# Schizosaccharomyces pombe Glutaredoxin-2 (grx2)

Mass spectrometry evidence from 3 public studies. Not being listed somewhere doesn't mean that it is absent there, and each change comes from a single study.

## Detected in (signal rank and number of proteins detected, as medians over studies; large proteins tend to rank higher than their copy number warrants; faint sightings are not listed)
cultured cells — no. 1800 of 3000 (2 studies, 1600 to 2000)

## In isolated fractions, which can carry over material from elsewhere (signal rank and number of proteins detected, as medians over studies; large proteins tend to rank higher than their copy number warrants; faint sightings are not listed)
cultured cells, culture medium — no. 600 of 2800 (1 study)

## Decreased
phosphate starvation for 12 h vs phosphate-replete medium — culture medium of Schizosaccharomyces pombe cells grown in defined synthetic medium for 12 h — 2.4-fold (n=3)